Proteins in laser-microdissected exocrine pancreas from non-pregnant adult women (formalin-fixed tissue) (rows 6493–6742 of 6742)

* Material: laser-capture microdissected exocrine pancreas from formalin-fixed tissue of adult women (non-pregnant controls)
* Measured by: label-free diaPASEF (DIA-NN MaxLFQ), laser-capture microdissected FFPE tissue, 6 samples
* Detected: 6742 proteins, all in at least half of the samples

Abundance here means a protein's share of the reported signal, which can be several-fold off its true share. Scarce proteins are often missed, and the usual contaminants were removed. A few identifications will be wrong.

| rank | gene | protein | share (ppm) | seen in |
| --- | --- | --- | --- | --- |
| 6493 | INPP5D | Phosphatidylinositol 3,4,5-trisphosphate 5-phosphatase 1 | 4.7 | 3/6 |
| 6494 | PTPRN | Receptor-type tyrosine-protein phosphatase-like N | 4.7 | 3/6 |
| 6495 | RAD17 | Cell cycle checkpoint protein RAD17 | 4.7 | 6/6 |
| 6496 | CEP44 | Centrosomal protein of 44 kDa | 4.7 | 4/6 |
| 6497 | PLEKHS1 | Pleckstrin homology domain-containing family S member 1 | 4.7 | 6/6 |
| 6498 | FYN | Tyrosine-protein kinase Fyn | 4.7 | 5/6 |
| 6499 | DEPDC5 | GATOR1 complex protein DEPDC5 | 4.6 | 6/6 |
| 6500 | KALRN | Kalirin | 4.6 | 6/6 |
| 6501 | TSR3 | 18S rRNA aminocarboxypropyltransferase | 4.6 | 6/6 |
| 6502 | PAN3 | PAN2-PAN3 deadenylation complex subunit PAN3 | 4.6 | 4/6 |
| 6503 | SIGLEC1 | Sialoadhesin | 4.6 | 4/6 |
| 6504 | DUS1L | tRNA-dihydrouridine(16/17) synthase [NAD(P)(+)]-like | 4.6 | 6/6 |
| 6505 | GLMP | Glycosylated lysosomal membrane protein | 4.6 | 5/6 |
| 6506 | NUDT6 | Nucleoside diphosphate-linked moiety X motif 6 | 4.6 | 4/6 |
| 6507 | RRAGD | Ras-related GTP-binding protein D | 4.6 | 5/6 |
| 6508 | MAPK8 | Mitogen-activated protein kinase 8 | 4.6 | 6/6 |
| 6509 | ATAT1 | Alpha-tubulin N-acetyltransferase 1 | 4.5 | 3/6 |
| 6510 | SHROOM1 | Protein Shroom1 | 4.5 | 6/6 |
| 6511 | TLR5 | Toll-like receptor 5 | 4.5 | 6/6 |
| 6512 | G6PC2 | Glucose-6-phosphatase 2 | 4.5 | 3/6 |
| 6513 | ALKBH7 | Alpha-ketoglutarate-dependent dioxygenase alkB homolog 7, mitochondrial | 4.5 | 4/6 |
| 6514 | RAVER2 | Ribonucleoprotein PTB-binding 2 | 4.5 | 5/6 |
| 6515 | TXNRD3 | Thioredoxin reductase 3 | 4.5 | 3/6 |
| 6516 | POLRMT | DNA-directed RNA polymerase, mitochondrial | 4.5 | 6/6 |
| 6517 | MMACHC | Cyanocobalamin reductase / alkylcobalamin dealkylase | 4.4 | 6/6 |
| 6518 | HMGN2 | Non-histone chromosomal protein HMG-17 | 4.4 | 6/6 |
| 6519 | DCAF6 | DDB1- and CUL4-associated factor 6 | 4.4 | 5/6 |
| 6520 | PKD2 | Polycystin-2 | 4.4 | 5/6 |
| 6521 | ENPP5 | Ectonucleotide pyrophosphatase/phosphodiesterase family member 5 | 4.4 | 3/6 |
| 6522 | HECW2 | E3 ubiquitin-protein ligase HECW2 | 4.4 | 3/6 |
| 6523 | TUT1 | Speckle targeted PIP5K1A-regulated poly(A) polymerase | 4.4 | 6/6 |
| 6524 | TRMT12 | tRNA wybutosine-synthesizing protein 2 homolog | 4.4 | 3/6 |
| 6525 | ITPRIP | Inositol 1,4,5-trisphosphate receptor-interacting protein | 4.4 | 5/6 |
| 6526 | MTCL2 | Microtubule cross-linking factor 2 | 4.4 | 5/6 |
| 6527 | SMG1 | Serine/threonine-protein kinase SMG1 | 4.4 | 6/6 |
| 6528 | SLIT2 | Slit homolog 2 protein | 4.3 | 5/6 |
| 6529 | APOC2 | Apolipoprotein C-II | 4.3 | 3/6 |
| 6530 | PXMP2 | Peroxisomal membrane protein 2 | 4.3 | 5/6 |
| 6531 | RAB31 | Ras-related protein Rab-31 | 4.3 | 3/6 |
| 6532 | KCNAB2 | Voltage-gated potassium channel subunit beta-2 | 4.3 | 4/6 |
| 6533 | DCX | Neuronal migration protein doublecortin | 4.3 | 3/6 |
| 6534 | PMS2 | Mismatch repair endonuclease PMS2 | 4.3 | 6/6 |
| 6535 | MAP6 | Microtubule-associated protein 6 | 4.3 | 4/6 |
| 6536 | RHPN2 | Rhophilin-2 | 4.3 | 4/6 |
| 6537 | DOCK10 | Dedicator of cytokinesis protein 10 | 4.3 | 3/6 |
| 6538 | HIGD1A | HIG1 domain family member 1A, mitochondrial | 4.2 | 6/6 |
| 6539 | TDRKH | Tudor and KH domain-containing protein | 4.2 | 6/6 |
| 6540 | SCAP | Sterol regulatory element-binding protein cleavage-activating protein | 4.2 | 6/6 |
| 6541 | EVL | Ena/VASP-like protein | 4.2 | 6/6 |
| 6542 | MAGI2 | Membrane-associated guanylate kinase, WW and PDZ domain-containing protein 2 | 4.2 | 3/6 |
| 6543 | ZC3H6 | Zinc finger CCCH domain-containing protein 6 | 4.2 | 3/6 |
| 6544 | TSPAN13 | Tetraspanin-13 | 4.2 | 5/6 |
| 6545 | FAR1 | Fatty acyl-CoA reductase 1 | 4.2 | 5/6 |
| 6546 | COX14 | Cytochrome c oxidase assembly protein COX14 | 4.2 | 5/6 |
| 6547 | CARD6 | Caspase recruitment domain-containing protein 6 | 4.2 | 5/6 |
| 6548 | IL36G | Interleukin-36 gamma | 4.2 | 3/6 |
| 6549 | THBS2 | Thrombospondin-2 | 4.1 | 3/6 |
| 6550 | KIF5C | Kinesin heavy chain isoform 5C | 4.1 | 3/6 |
| 6551 | EDN3 | Endothelin-3 | 4.1 | 3/6 |
| 6552 | PDE8B | High affinity cAMP-specific and IBMX-insensitive 3',5'-cyclic phosphodiesterase 8B | 4.1 | 4/6 |
| 6553 | SLIT1 | Slit homolog 1 protein | 4.1 | 4/6 |
| 6554 | CHST4 | Carbohydrate sulfotransferase 4 | 4.1 | 6/6 |
| 6555 | ICAM2 | Intercellular adhesion molecule 2 | 4.1 | 4/6 |
| 6556 | ADCK1 | AarF domain-containing protein kinase 1 | 4.1 | 6/6 |
| 6557 | CSDC2 | Cold shock domain-containing protein C2 | 4 | 4/6 |
| 6558 | TIMP2 | Metalloproteinase inhibitor 2 | 4 | 3/6 |
| 6559 | S100B | Protein S100-B | 4 | 5/6 |
| 6560 | HIGD2A | HIG1 domain family member 2A, mitochondrial | 4 | 6/6 |
| 6561 | USP30 | Ubiquitin carboxyl-terminal hydrolase 30 | 4 | 5/6 |
| 6562 | ABHD17B | Alpha/beta hydrolase domain-containing protein 17B | 4 | 3/6 |
| 6563 | RASSF4 | Ras association domain-containing protein 4 | 4 | 6/6 |
| 6564 | KCT2 | Keratinocyte-associated transmembrane protein 2 | 4 | 4/6 |
| 6565 | TMEM131 | Transmembrane protein 131 | 4 | 3/6 |
| 6566 | POMT2 | Protein O-mannosyl-transferase 2 | 3.9 | 4/6 |
| 6567 | APBB1 | Amyloid beta precursor protein binding family B member 1 | 3.9 | 3/6 |
| 6568 | PPP1R1A | Protein phosphatase 1 regulatory subunit 1A | 3.9 | 3/6 |
| 6569 | FGFR1 | Fibroblast growth factor receptor 1 | 3.9 | 4/6 |
| 6570 | DTX3 | Probable E3 ubiquitin-protein ligase DTX3 | 3.9 | 4/6 |
| 6571 | MFSD6 | Major facilitator superfamily domain-containing protein 6 | 3.9 | 3/6 |
| 6572 | BBS7 | BBSome complex member BBS7 | 3.9 | 3/6 |
| 6573 | MCEMP1 | Mast cell-expressed membrane protein 1 | 3.9 | 3/6 |
| 6574 | RFK | Riboflavin kinase | 3.9 | 5/6 |
| 6575 | AGAP1 | Arf-GAP with GTPase, ANK repeat and PH domain-containing protein 1 | 3.9 | 4/6 |
| 6576 | MFSD8 | Major facilitator superfamily domain-containing protein 8 | 3.9 | 4/6 |
| 6577 | KDM6A | Lysine-specific demethylase 6A | 3.9 | 5/6 |
| 6578 | NAV2 | Neuron navigator 2 | 3.9 | 3/6 |
| 6579 | ZFYVE9 | Zinc finger FYVE domain-containing protein 9 | 3.9 | 5/6 |
| 6580 | BACE1 | Beta-secretase 1 | 3.9 | 3/6 |
| 6581 | SQLE | Squalene monooxygenase | 3.9 | 4/6 |
| 6582 | CDS1 | Phosphatidate cytidylyltransferase 1 | 3.8 | 5/6 |
| 6583 | ABCA3 | Phospholipid-transporting ATPase ABCA3 | 3.8 | 5/6 |
| 6584 | CTSF | Cathepsin F | 3.8 | 3/6 |
| 6585 | GALNT6 | Polypeptide N-acetylgalactosaminyltransferase 6 | 3.8 | 5/6 |
| 6586 | WAC | WW domain-containing adapter protein with coiled-coil | 3.8 | 5/6 |
| 6587 | PYGO2 | Pygopus homolog 2 | 3.8 | 4/6 |
| 6588 | ANO8 | Anoctamin-8 | 3.8 | 6/6 |
| 6589 | CYP2U1 | Cytochrome P450 2U1 | 3.8 | 4/6 |
| 6590 | RSAD1 | Radical S-adenosyl methionine domain-containing protein 1, mitochondrial | 3.7 | 6/6 |
| 6591 | CLGN | Calmegin | 3.7 | 4/6 |
| 6592 | TOR4A | Torsin-4A | 3.7 | 4/6 |
| 6593 | SCGB1D2 | Secretoglobin family 1D member 2 | 3.7 | 4/6 |
| 6594 | OAS2 | 2'-5'-oligoadenylate synthase 2 | 3.7 | 3/6 |
| 6595 | CAMKK1 | Calcium/calmodulin-dependent protein kinase kinase 1 | 3.7 | 4/6 |
| 6596 | SESN1 | Sestrin-1 | 3.7 | 4/6 |
| 6597 | ENTPD6 | Ectonucleoside triphosphate diphosphohydrolase 6 | 3.6 | 6/6 |
| 6598 | VAV1 | Proto-oncogene vav | 3.6 | 3/6 |
| 6599 | CILP | Cartilage intermediate layer protein 1 | 3.6 | 4/6 |
| 6600 | KLHL11 | Kelch-like protein 11 | 3.6 | 3/6 |
| 6601 | LCP2 | Lymphocyte cytosolic protein 2 | 3.6 | 3/6 |
| 6602 | MLX | Max-like protein X | 3.6 | 6/6 |
| 6603 | PLXNC1 | Plexin-C1 | 3.5 | 3/6 |
| 6604 | LRP11 | Low-density lipoprotein receptor-related protein 11 | 3.5 | 3/6 |
| 6605 | EFHD1 | EF-hand domain-containing protein D1 | 3.5 | 6/6 |
| 6606 | KCTD9 | BTB/POZ domain-containing protein KCTD9 | 3.5 | 5/6 |
| 6607 | PDE8A | High affinity cAMP-specific and IBMX-insensitive 3',5'-cyclic phosphodiesterase 8A | 3.5 | 6/6 |
| 6608 | TTC8 | Tetratricopeptide repeat protein 8 | 3.5 | 3/6 |
| 6609 | EOLA1/EOLA2 | Protein EOLA1 | 3.5 | 6/6 |
| 6610 | ATF2 | Cyclic AMP-dependent transcription factor ATF-2 | 3.5 | 6/6 |
| 6611 | FGD2 | FYVE, RhoGEF and PH domain-containing protein 2 | 3.4 | 5/6 |
| 6612 | LZTR1 | Leucine-zipper-like transcriptional regulator 1 | 3.4 | 5/6 |
| 6613 | PBX2 | Pre-B-cell leukemia transcription factor 2 | 3.4 | 5/6 |
| 6614 | TLCD1 | TLC domain-containing protein 1 | 3.4 | 5/6 |
| 6615 | SPIRE1 | Protein spire homolog 1 | 3.4 | 5/6 |
| 6616 | MED26 | Mediator of RNA polymerase II transcription subunit 26 | 3.4 | 3/6 |
| 6617 | NDST2 | Bifunctional heparan sulfate N-deacetylase/N-sulfotransferase 2 | 3.4 | 5/6 |
| 6618 | TMCO3 | Transmembrane and coiled-coil domain-containing protein 3 | 3.4 | 4/6 |
| 6619 | NAGPA | N-acetylglucosamine-1-phosphodiester alpha-N-acetylglucosaminidase | 3.4 | 4/6 |
| 6620 | AKT3 | RAC-gamma serine/threonine-protein kinase | 3.4 | 4/6 |
| 6621 | GGA3 | ADP-ribosylation factor-binding protein GGA3 | 3.4 | 4/6 |
| 6622 | NDOR1 | NADPH-dependent diflavin oxidoreductase 1 | 3.4 | 6/6 |
| 6623 | IRF5 | Interferon regulatory factor 5 | 3.4 | 4/6 |
| 6624 | DENND5B | DENN domain-containing protein 5B | 3.4 | 3/6 |
| 6625 | ODF2 | Outer dense fiber protein 2 | 3.3 | 6/6 |
| 6626 | RAPGEF4 | Rap guanine nucleotide exchange factor 4 | 3.3 | 4/6 |
| 6627 | MAGEL2 | MAGE-like protein 2 | 3.3 | 4/6 |
| 6628 | DYNC1I1 | Cytoplasmic dynein 1 intermediate chain 1 | 3.3 | 3/6 |
| 6629 | ATP2B3 | Plasma membrane calcium-transporting ATPase 3 | 3.3 | 6/6 |
| 6630 | RASAL2 | Ras GTPase-activating protein nGAP | 3.2 | 6/6 |
| 6631 | RBM4B | RNA-binding protein 4B | 3.2 | 6/6 |
| 6632 | ABHD6 | Monoacylglycerol lipase ABHD6 | 3.2 | 3/6 |
| 6633 | NFKBIA | NF-kappa-B inhibitor alpha | 3.2 | 4/6 |
| 6634 | STARD3 | StAR-related lipid transfer protein 3 | 3.2 | 4/6 |
| 6635 | THNSL2 | Threonine synthase-like 2 | 3.2 | 3/6 |
| 6636 | INPP5F | Phosphatidylinositide phosphatase SAC2 | 3.2 | 5/6 |
| 6637 | SERPINB7 | Serpin B7 | 3.1 | 3/6 |
| 6638 | MYO10 | Unconventional myosin-X | 3.1 | 5/6 |
| 6639 | PEX26 | Peroxisome assembly protein 26 | 3.1 | 3/6 |
| 6640 | PARVG | Gamma-parvin | 3.1 | 3/6 |
| 6641 | KDM5A | Lysine-specific demethylase 5A | 3.1 | 6/6 |
| 6642 | SSNA1 | Microtubule nucleation factor SSNA1 | 3.1 | 6/6 |
| 6643 | EHBP1 | EH domain-binding protein 1 | 3 | 6/6 |
| 6644 | SLC39A6 | Zinc transporter ZIP6 | 3 | 3/6 |
| 6645 | AFM | Afamin | 3 | 4/6 |
| 6646 | LCMT2 | tRNA wybutosine-synthesizing protein 4 | 3 | 4/6 |
| 6647 | CCR1 | C-C chemokine receptor type 1 | 3 | 4/6 |
| 6648 | PIP5K1A | Phosphatidylinositol 4-phosphate 5-kinase type-1 alpha | 3 | 4/6 |
| 6649 | GLYCTK | Glycerate kinase | 3 | 3/6 |
| 6650 | DGCR2 | Integral membrane protein DGCR2/IDD | 3 | 5/6 |
| 6651 | TMEM209 | Transmembrane protein 209 | 2.9 | 6/6 |
| 6652 | TMCC1 | Transmembrane and coiled-coil domains protein 1 | 2.9 | 6/6 |
| 6653 | LRRC25 | Leucine-rich repeat-containing protein 25 | 2.9 | 3/6 |
| 6654 | NAIP | Baculoviral IAP repeat-containing protein 1 | 2.9 | 4/6 |
| 6655 | CDK5RAP1 | Mitochondrial tRNA methylthiotransferase CDK5RAP1 | 2.9 | 4/6 |
| 6656 | LTBP4 | Latent-transforming growth factor beta-binding protein 4 | 2.9 | 3/6 |
| 6657 | AIG1 | Androgen-induced gene 1 protein | 2.9 | 4/6 |
| 6658 | GAL | Galanin peptides | 2.8 | 5/6 |
| 6659 | HERC3 | Probable E3 ubiquitin-protein ligase HERC3 | 2.8 | 5/6 |
| 6660 | SNAP47 | Synaptosomal-associated protein 47 | 2.8 | 5/6 |
| 6661 | TMEM101 | Transmembrane protein 101 | 2.8 | 5/6 |
| 6662 | SIN3B | Paired amphipathic helix protein Sin3b | 2.8 | 3/6 |
| 6663 | LRCH2 | Leucine-rich repeat and calponin homology domain-containing protein 2 | 2.8 | 3/6 |
| 6664 | CLN3 | Battenin | 2.7 | 3/6 |
| 6665 | VPS13B | Intermembrane lipid transfer protein VPS13B | 2.7 | 4/6 |
| 6666 | ACVR1 | Activin receptor type-1 | 2.7 | 3/6 |
| 6667 | SERPINE1 | Plasminogen activator inhibitor 1 | 2.7 | 3/6 |
| 6668 | KDF1 | Keratinocyte differentiation factor 1 | 2.7 | 6/6 |
| 6669 | HSD11B1 | 11-beta-hydroxysteroid dehydrogenase 1 | 2.7 | 3/6 |
| 6670 | BICD2 | Protein bicaudal D homolog 2 | 2.7 | 5/6 |
| 6671 | ARHGEF9 | Rho guanine nucleotide exchange factor 9 | 2.7 | 3/6 |
| 6672 | LDB1 | LIM domain-binding protein 1 | 2.7 | 6/6 |
| 6673 | IFT46 | Intraflagellar transport protein 46 homolog | 2.6 | 6/6 |
| 6674 | TSPYL4 | Testis-specific Y-encoded-like protein 4 | 2.6 | 3/6 |
| 6675 | GRAMD2B | GRAM domain-containing protein 2B | 2.6 | 4/6 |
| 6676 | PXMP4 | Peroxisomal membrane protein 4 | 2.5 | 4/6 |
| 6677 | CRABP1 | Cellular retinoic acid-binding protein 1 | 2.5 | 4/6 |
| 6678 | NVL | Nuclear valosin-containing protein-like | 2.5 | 6/6 |
| 6679 | SLC43A2 | Large neutral amino acids transporter small subunit 4 | 2.5 | 3/6 |
| 6680 | NXT1 | NTF2-related export protein 1 | 2.5 | 5/6 |
| 6681 | GALNT16 | Polypeptide N-acetylgalactosaminyltransferase 16 | 2.5 | 3/6 |
| 6682 | TCN2 | Transcobalamin-2 | 2.4 | 4/6 |
| 6683 | ASB9 | Ankyrin repeat and SOCS box protein 9 | 2.4 | 3/6 |
| 6684 | HEATR6 | HEAT repeat-containing protein 6 | 2.4 | 5/6 |
| 6685 | PTPN13 | Tyrosine-protein phosphatase non-receptor type 13 | 2.4 | 3/6 |
| 6686 | ARHGAP44 | Rho GTPase-activating protein 44 | 2.4 | 4/6 |
| 6687 | PCDHA6/PCDHA8 | Protocadherin alpha-6 | 2.4 | 3/6 |
| 6688 | PTCD1 | Pentatricopeptide repeat-containing protein 1, mitochondrial | 2.3 | 3/6 |
| 6689 | TRPC4AP | Short transient receptor potential channel 4-associated protein | 2.3 | 4/6 |
| 6690 | CHD8 | Chromodomain-helicase-DNA-binding protein 8 | 2.3 | 4/6 |
| 6691 | VPS54 | Vacuolar protein sorting-associated protein 54 | 2.3 | 4/6 |
| 6692 | LAT2 | Linker for activation of T-cells family member 2 | 2.2 | 3/6 |
| 6693 | FAM118B | Protein FAM118B | 2.2 | 3/6 |
| 6694 | EPHA4 | Ephrin type-A receptor 4 | 2.2 | 3/6 |
| 6695 | SNAP91 | Clathrin coat assembly protein AP180 | 2.1 | 3/6 |
| 6696 | TSPYL2 | Testis-specific Y-encoded-like protein 2 | 2.1 | 3/6 |
| 6697 | STK17B | Serine/threonine-protein kinase 17B | 2.1 | 6/6 |
| 6698 | ABL1 | Tyrosine-protein kinase ABL1 | 2 | 4/6 |
| 6699 | IFT81 | Intraflagellar transport protein 81 homolog | 2 | 5/6 |
| 6700 | HPSE | Heparanase | 2 | 3/6 |
| 6701 | HDAC5 | Histone deacetylase 5 | 2 | 4/6 |
| 6702 | CDH6 | Cadherin-6 | 2 | 3/6 |
| 6703 | LRRC58 | Leucine-rich repeat-containing protein 58 | 2 | 4/6 |
| 6704 | CDKN2A | Cyclin-dependent kinase inhibitor 2A | 2 | 3/6 |
| 6705 | EEIG1 | Early estrogen-induced gene 1 protein | 1.9 | 3/6 |
| 6706 | SNX19 | Sorting nexin-19 | 1.9 | 3/6 |
| 6707 | FBXO17 | F-box only protein 17 | 1.9 | 3/6 |
| 6708 | LRRC8D | Volume-regulated anion channel subunit LRRC8D | 1.9 | 3/6 |
| 6709 | FAM219B | Protein FAM219B | 1.9 | 3/6 |
| 6710 | FAM135A | Protein FAM135A | 1.9 | 3/6 |
| 6711 | PLCH2 | 1-phosphatidylinositol 4,5-bisphosphate phosphodiesterase eta-2 | 1.8 | 4/6 |
| 6712 | MB21D2 | Nucleotidyltransferase MB21D2 | 1.7 | 3/6 |
| 6713 | MAN1C1 | Mannosyl-oligosaccharide 1,2-alpha-mannosidase IC | 1.7 | 3/6 |
| 6714 | VAV3 | Guanine nucleotide exchange factor VAV3 | 1.7 | 3/6 |
| 6715 | LONRF2 | LON peptidase N-terminal domain and RING finger protein 2 | 1.6 | 3/6 |
| 6716 | AKAP11 | A-kinase anchor protein 11 | 1.6 | 6/6 |
| 6717 | MBTPS1 | Membrane-bound transcription factor site-1 protease | 1.6 | 3/6 |
| 6718 | HLA-DQB1 | HLA class II histocompatibility antigen, DQ beta 1 chain | 1.6 | 3/6 |
| 6719 | MAP1LC3A | Microtubule-associated protein 1 light chain 3 alpha | 1.6 | 3/6 |
| 6720 | RFXANK | DNA-binding protein RFXANK | 1.6 | 3/6 |
| 6721 | DYNC2LI1 | Cytoplasmic dynein 2 light intermediate chain 1 | 1.6 | 3/6 |
| 6722 | MAPK8IP3 | C-Jun-amino-terminal kinase-interacting protein 3 | 1.5 | 3/6 |
| 6723 | CKMT2 | Creatine kinase S-type, mitochondrial | 1.5 | 3/6 |
| 6724 | PON1 | Serum paraoxonase/arylesterase 1 | 1.5 | 3/6 |
| 6725 | SUCO | SUN domain-containing ossification factor | 1.4 | 4/6 |
| 6726 | TDRD7 | Tudor domain-containing protein 7 | 1.3 | 3/6 |
| 6727 | NSUN3 | tRNA (cytosine(34)-C(5))-methyltransferase, mitochondrial | 1.3 | 3/6 |
| 6728 | AGTPBP1 | Cytosolic carboxypeptidase 1 | 1.3 | 3/6 |
| 6729 | RAB15 | Ras-related protein Rab-15 | 1.2 | 3/6 |
| 6730 | MRFAP1 | MORF4 family-associated protein 1 | 1.2 | 3/6 |
| 6731 | ABCA2 | ATP-binding cassette sub-family A member 2 | 1.2 | 3/6 |
| 6732 | BSN | Protein bassoon | 1.1 | 3/6 |
| 6733 | CHST12 | Carbohydrate sulfotransferase 12 | 1.1 | 3/6 |
| 6734 | BLTP3B | Bridge-like lipid transfer protein family member 3B | 1.1 | 3/6 |
| 6735 | ARL2BP | ADP-ribosylation factor-like protein 2-binding protein | 1 | 4/6 |
| 6736 | TUT4 | Terminal uridylyltransferase 4 | 1 | 3/6 |
| 6737 | RXRG | Retinoic acid receptor RXR-gamma | 1 | 3/6 |
| 6738 | LIPE | Hormone-sensitive lipase | 0.95 | 3/6 |
| 6739 | CCNL1 | Cyclin-L1 | 0.92 | 3/6 |
| 6740 | SLC4A10 | Sodium-driven chloride bicarbonate exchanger | 0.88 | 3/6 |
| 6741 | PUSL1 | tRNA pseudouridine synthase-like 1 | 0.68 | 3/6 |
| 6742 | PPDPF | Pancreatic progenitor cell differentiation and proliferation factor | 0.55 | 3/6 |